Nile tilapia gill epithelium after acclimation to saline water versus freshwater

Nile tilapia (Oreochromis niloticus) are euryhaline cichlids that can tolerate a range of salinities. Fish were acclimated either to saline water or to freshwater, and proteins from gill epithelium were compared by label-free LC-MS/MS. In saline water the gill switches from absorbing ions to secreting them through mitochondria-rich ionocytes. Salt secretion relies on the basolateral Na+/K+/2Cl- cotransporter NKCC1 (SLC12A2) working together with Na+/K+-ATPase.

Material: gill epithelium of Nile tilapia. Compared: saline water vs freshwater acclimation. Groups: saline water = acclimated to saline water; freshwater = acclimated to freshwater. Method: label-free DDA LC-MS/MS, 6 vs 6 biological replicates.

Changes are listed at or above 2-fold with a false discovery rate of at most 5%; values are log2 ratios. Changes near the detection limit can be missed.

Of 988 proteins tested, 1 was higher and 7 lower in “saline water” than in “freshwater”.

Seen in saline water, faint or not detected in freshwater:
solute carrier family 12 member 2 isoform X1 (XP_003439514.1): 6/6 replicates.

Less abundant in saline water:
mucin-5AC-like (XP_025764249.1): -3.7, 6/6 agree, q=0.03; mucin-2 (XP_019211462.1): -3.6, 6/6 agree, q=0.05; IgGFc-binding protein (XP_013132431.1): -3.2, 6/6 agree, q=0.03; XP_003449487.1: -2.7, 6/6 agree, q=0.04; sodium/potassium-transporting ATPase subunit alpha-1 isoform X4 (XP_005452412.1): -2.1, 6/6 agree, q=0.04; protein NDRG1 isoform X1 (XP_003444080.1): -1.4, 6/6 agree, q=0.02.

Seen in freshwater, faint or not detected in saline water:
kallikrein-2 (XP_003446102.1): 5/6 replicates.

The Na+/K+/2Cl- cotransporter NKCC1 was detected only in the saline-acclimated gills, which matches the ion-secreting ionocytes of teleosts in salty water. One Na+/K+-ATPase alpha-1 paralog decreased. Teleosts carry distinct freshwater- and seawater-type alpha-1 paralogs, so a fall in one of them need not mean a fall in total pump capacity. Gel-forming mucins (mucin-5AC-like, mucin-2) and IgGFc-binding protein, all products of mucous cells, were markedly lower in saline water.